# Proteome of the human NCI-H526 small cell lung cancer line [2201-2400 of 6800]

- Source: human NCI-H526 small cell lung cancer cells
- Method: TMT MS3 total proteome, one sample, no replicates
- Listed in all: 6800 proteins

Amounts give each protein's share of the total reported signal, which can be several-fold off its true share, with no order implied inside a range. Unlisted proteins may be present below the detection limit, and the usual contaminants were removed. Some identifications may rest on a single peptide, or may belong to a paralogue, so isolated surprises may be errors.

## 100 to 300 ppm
- ACADM – Medium-chain specific acyl-CoA dehydrogenase, mitochondrial
- ACADS – Short-chain specific acyl-CoA dehydrogenase, mitochondrial
- AIMP1 – Aminoacyl tRNA synthase complex-interacting multifunctional protein 1
- AKAP8 – A-kinase anchor protein 8
- ANKRD28 – Serine/threonine-protein phosphatase 6 regulatory ankyrin repeat subunit A
- APMAP – Adipocyte plasma membrane-associated protein
- APP – Amyloid-beta precursor protein
- ARFGEF2 – Brefeldin A-inhibited guanine nucleotide-exchange protein 2
- ARL2 – ADP-ribosylation factor-like protein 2
- ASAP2 – Arf-GAP with SH3 domain, ANK repeat and PH domain-containing protein 2
- ATG4B – Cysteine protease ATG4B
- ATP6V0A1 – V-type proton ATPase 116 kDa subunit a 1
- ATP6V1F – V-type proton ATPase subunit F
- B3GLCT – Beta-1,3-glucosyltransferase
- BABAM2 – BRISC and BRCA1-A complex member 2
- BAG5 – BAG family molecular chaperone regulator 5
- BCAM – Basal cell adhesion molecule
- BCAP29 – B-cell receptor-associated protein 29
- BRD1 – Bromodomain-containing protein 1
- CADM1 – Cell adhesion molecule 1
- CAMSAP3 – Calmodulin-regulated spectrin-associated protein 3
- CCNH – Cyclin-H
- CCNT1 – Cyclin-T1
- CDK4 – Cyclin-dependent kinase 4
- CDV3 – Protein CDV3 homolog
- CENPB – Major centromere autoantigen B
- CFAP298 – Cilia- and flagella-associated protein 298
- CHEK1 – Serine/threonine-protein kinase Chk1
- CHMP2A – Charged multivesicular body protein 2a
- CKMT2 – Creatine kinase S-type, mitochondrial
- CMC4 – Cx9C motif-containing protein 4
- COG3 – Conserved oligomeric Golgi complex subunit 3
- COG4 – Conserved oligomeric Golgi complex subunit 4
- COPS3 – COP9 signalosome complex subunit 3
- CPE – Carboxypeptidase E
- DAAM1 – Disheveled-associated activator of morphogenesis 1
- DDX3Y – ATP-dependent RNA helicase DDX3Y
- DDX52 – Probable ATP-dependent RNA helicase DDX52
- DDX56 – Probable ATP-dependent RNA helicase DDX56
- DHTKD1 – 2-oxoadipate dehydrogenase complex component E1
- DNAJC13 – DnaJ homolog subfamily C member 13
- DNAJC6 – Auxilin
- DNM3 – Dynamin-3
- EDC3 – Enhancer of mRNA-decapping protein 3
- EIF1AD – Probable RNA-binding protein EIF1AD
- EIF4G3 – Eukaryotic translation initiation factor 4 gamma 3
- ELAC2 – Zinc phosphodiesterase ELAC protein 2
- ELMOD2 – ELMO domain-containing protein 2
- EPN1 – Epsin-1
- ERGIC3 – Endoplasmic reticulum-Golgi intermediate compartment protein 3
- EXOSC5 – Exosome complex component RRP46
- FAIM – Fas apoptotic inhibitory molecule 1
- FAM76B – Protein FAM76B
- FKBP9 – Peptidyl-prolyl cis-trans isomerase FKBP9
- FMNL2 – Formin-like protein 2
- FOCAD – Focadhesin
- GABARAPL2 – Gamma-aminobutyric acid receptor-associated protein-like 2
- GALK1 – Galactokinase
- GALT – Galactose-1-phosphate uridylyltransferase
- GATM – Glycine amidinotransferase, mitochondrial
- GDAP1 – Ganglioside-induced differentiation-associated protein 1
- GGT7 – Glutathione hydrolase 7
- GNS – N-acetylglucosamine-6-sulfatase
- GPALPP1 – GPALPP motifs-containing protein 1
- GRN – Progranulin
- GTF3C3 – General transcription factor 3C polypeptide 3
- HERC4 – Probable E3 ubiquitin-protein ligase HERC4
- HIKESHI – Protein Hikeshi
- HMGN4 – High mobility group nucleosome-binding domain-containing protein 4
- HSD17B8 – (3R)-3-hydroxyacyl-CoA dehydrogenase
- HTT – Huntingtin
- IDE – Insulin-degrading enzyme
- IKBKG – NF-kappa-B essential modulator
- INPPL1 – Phosphatidylinositol 3,4,5-trisphosphate 5-phosphatase 2
- INTS1 – Integrator complex subunit 1
- IRS2 – Insulin receptor substrate 2
- ISYNA1 – Inositol-3-phosphate synthase 1
- JMY – Junction-mediating and -regulatory protein
- JPT1 – Jupiter microtubule associated homolog 1
- KAT8 – Histone acetyltransferase KAT8
- KCTD15 – BTB/POZ domain-containing protein KCTD15
- KDM5C – Lysine-specific demethylase 5C
- KIF1B – Kinesin-like protein KIF1B
- KIF3A – Kinesin-like protein KIF3A
- LPCAT1 – Lysophosphatidylcholine acyltransferase 1
- LRCH2 – Leucine-rich repeat and calponin homology domain-containing protein 2
- LSM14B – Protein LSM14 homolog B
- LZTS1 – Leucine zipper putative tumor suppressor 1
- MAPK3 – Mitogen-activated protein kinase 3
- MAVS – Mitochondrial antiviral-signaling protein
- MED29 – Mediator of RNA polymerase II transcription subunit 29
- METTL3 – N(6)-adenosine-methyltransferase catalytic subunit METTL3
- MFN2 – Mitofusin-2
- MMS19 – MMS19 nucleotide excision repair protein homolog
- MRPL16 – Large ribosomal subunit protein uL16m
- MRPL24 – Large ribosomal subunit protein uL24m
- MRPL47 – Large ribosomal subunit protein uL29m
- MRPL9 – Large ribosomal subunit protein bL9m
- MRPS30 – Large ribosomal subunit protein mL65
- MRPS35 – Small ribosomal subunit protein mS35
- NCAPH – Condensin complex subunit 2
- NCK2 – Cytoplasmic protein NCK2
- NDUFA8 – NADH dehydrogenase [ubiquinone] 1 alpha subcomplex subunit 8
- NDUFB3 – NADH dehydrogenase [ubiquinone] 1 beta subcomplex subunit 3
- NDUFV2 – NADH dehydrogenase [ubiquinone] flavoprotein 2, mitochondrial
- NOL4L – Nucleolar protein 4-like
- NOL9 – Polynucleotide 5'-hydroxyl-kinase NOL9
- NOVA1 – RNA-binding protein Nova-1
- NT5C3B – 7-methylguanosine phosphate-specific 5'-nucleotidase
- ODR4 – Protein odr-4 homolog
- OXA1L – Mitochondrial inner membrane protein OXA1L
- PAXX – Protein PAXX
- PBDC1 – Protein PBDC1
- PCMT1 – Protein-L-isoaspartate(D-aspartate) O-methyltransferase
- PCYOX1 – Prenylcysteine oxidase 1
- PDXK – Pyridoxal kinase
- PEPD – Xaa-Pro dipeptidase
- PEX14 – Peroxisomal membrane protein PEX14
- PGAM5 – Serine/threonine-protein phosphatase PGAM5, mitochondrial
- PGRMC1 – Membrane-associated progesterone receptor component 1
- PHF5A – PHD finger-like domain-containing protein 5A
- PHF8 – Histone lysine demethylase PHF8
- PLCB3 – 1-phosphatidylinositol 4,5-bisphosphate phosphodiesterase beta-3
- POLR2E – DNA-directed RNA polymerases I, II, and III subunit RPABC1
- PPIL1 – Peptidyl-prolyl cis-trans isomerase-like 1
- PPM1E – Protein phosphatase 1E
- PPP1R21 – Protein phosphatase 1 regulatory subunit 21
- PPP1R9B – Neurabin-2
- PPP2R1B – Serine/threonine-protein phosphatase 2A 65 kDa regulatory subunit A beta isoform
- PRP4K – Serine/threonine-protein kinase PRP4 homolog
- PRPS1 – Ribose-phosphate pyrophosphokinase 1
- PSMB6 – Proteasome subunit beta type-6
- PSME2 – Proteasome activator complex subunit 2
- PSMG2 – Proteasome assembly chaperone 2
- PSPH – Phosphoserine phosphatase
- PYCR2 – Pyrroline-5-carboxylate reductase 2
- RAB10 – Ras-related protein Rab-10
- RAB33A – Ras-related protein Rab-33A
- RAB5B – Ras-related protein Rab-5B
- RBBP5 – Retinoblastoma-binding protein 5
- RBM42 – RNA-binding protein 42
- RELA – Transcription factor p65
- RELCH – RAB11-binding protein RELCH
- RHEB – GTP-binding protein Rheb
- RHOC – Rho-related GTP-binding protein RhoC
- RNF5 – E3 ubiquitin-protein ligase RNF5
- RP2 – Protein XRP2
- RRM2 – Ribonucleoside-diphosphate reductase subunit M2
- RRP15 – RRP15-like protein
- SEC13 – Protein SEC13 homolog
- SEC24C – Protein transport protein Sec24C
- SGTA – Small glutamine-rich tetratricopeptide repeat-containing protein alpha
- SLC12A2 – Solute carrier family 12 member 2
- SLC25A10 – Mitochondrial dicarboxylate carrier
- SLC25A19 – Mitochondrial thiamine pyrophosphate carrier
- SLC25A4 – ADP/ATP translocase 1
- SMARCAD1 – SWI/SNF-related matrix-associated actin-dependent regulator of chromatin subfamily A containing DEAD/H box 1
- SMG1 – Serine/threonine-protein kinase SMG1
- SMN1 – Survival motor neuron protein
- SNRPB2 – U2 small nuclear ribonucleoprotein B''
- SPTY2D1 – Protein SPT2 homolog
- SRCIN1 – SRC kinase signaling inhibitor 1
- STK24 – Serine/threonine-protein kinase 24
- STMN4 – Stathmin-4
- TCEAL1 – Transcription elongation factor A protein-like 1
- TDP1 – Tyrosyl-DNA phosphodiesterase 1
- TDRKH – Tudor and KH domain-containing protein
- TELO2 – Telomere length regulation protein TEL2 homolog
- THOC7 – THO complex subunit 7
- TMEM230 – Transmembrane protein 230
- TOE1 – Target of EGR1 protein 1
- TOM1L1 – TOM1-like protein 1
- TOMM6 – Mitochondrial import receptor subunit TOM6 homolog
- TOR1AIP1 – Torsin-1A-interacting protein 1
- TRIO – Triple functional domain protein
- TRIP4 – Activating signal cointegrator 1
- TRMT112 – Multifunctional methyltransferase subunit TRM112-like protein
- TSN – Translin
- TTC1 – Tetratricopeptide repeat protein 1
- TTC19 – Tetratricopeptide repeat protein 19, mitochondrial
- TUBG1 – Tubulin gamma-1 chain
- TXLNG – Gamma-taxilin
- UBE2C – Ubiquitin-conjugating enzyme E2 C
- UBXN4 – UBX domain-containing protein 4
- UNK – RING finger protein unkempt homolog
- UROD – Uroporphyrinogen decarboxylase
- USP3 – Ubiquitin carboxyl-terminal hydrolase 3
- VAC14 – Protein VAC14 homolog
- VAMP2 – Vesicle-associated membrane protein 2
- VAMP8 – Vesicle-associated membrane protein 8
- VPS18 – Vacuolar protein sorting-associated protein 18 homolog
- VPS37B – Vacuolar protein sorting-associated protein 37B
- VPS45 – Vacuolar protein sorting-associated protein 45
- VPS8 – Vacuolar protein sorting-associated protein 8 homolog
- WDR18 – WD repeat-containing protein 18
- WRNIP1 – ATPase WRNIP1
- YES1 – Tyrosine-protein kinase Yes
- ZMIZ1 – Zinc finger MIZ domain-containing protein 1
- ZNF148 – Zinc finger protein 148
- ZNF687 – Zinc finger protein 687